folE – GTP cyclohydrolase 1 in Bacillus subtilis

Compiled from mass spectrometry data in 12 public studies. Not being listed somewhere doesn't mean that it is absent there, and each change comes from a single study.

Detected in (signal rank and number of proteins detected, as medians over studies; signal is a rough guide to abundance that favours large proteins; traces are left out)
spores	#290 of 1500 (2 studies, 230 to 350)
spores and germinating cells	#310 of 1500 (1 study)
cultured cells	#380 of 1700 (8 studies, middle half 280 to 510)
pellicle biofilm	#460 of 2500 (1 study)

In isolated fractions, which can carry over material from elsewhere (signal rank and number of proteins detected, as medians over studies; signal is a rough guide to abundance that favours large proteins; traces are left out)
cultured cells, soluble fraction	#170 of 1700 (1 study)

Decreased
Bacillus subtilis 168 cells grown in LB; transition phase vs late exponential phase, wild type: 1.6x (n=4)